Equus caballus MAP2K2 (Dual specificity mitogen-activated protein kinase kinase 2) [A0A9L0SF07]

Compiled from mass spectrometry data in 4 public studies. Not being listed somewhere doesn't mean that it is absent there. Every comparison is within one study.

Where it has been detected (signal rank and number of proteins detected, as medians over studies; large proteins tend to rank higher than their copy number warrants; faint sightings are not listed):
- left ventricle: #1800 of 4500 (1 study)
- myofibroblasts: #1600 of 3200 (1 study)
- right ventricle: #1900 of 4600 (1 study)
- right atrium: #1900 of 4800 (1 study)
- left atrium: #2100 of 4500 (1 study)
- articular cartilage: #1700 of 3000 (1 study)
- superficial digital flexor tendon: #2200 of 4600 (1 study)
- common digital extensor tendon: #2100 of 3800 (1 study)
- deep digital flexor tendon: #2200 of 3900 (1 study)